Os09g0408000 Os09g0408000 protein, Oryza sativa

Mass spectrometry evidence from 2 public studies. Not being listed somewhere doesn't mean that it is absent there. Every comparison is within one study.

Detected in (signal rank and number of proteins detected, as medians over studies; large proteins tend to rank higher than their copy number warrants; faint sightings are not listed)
  seedling; #1800 of 4200 (1 study)
  shoot (Oryza sativa with Rhizoctonia solani); #2100 of 4300 (1 study)
  shoot; #2300 of 4300 (1 study)

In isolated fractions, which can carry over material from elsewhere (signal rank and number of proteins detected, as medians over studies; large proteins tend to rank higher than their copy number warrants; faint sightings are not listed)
  shoot, extracellular vesicles; #1100 of 3900 (1 study)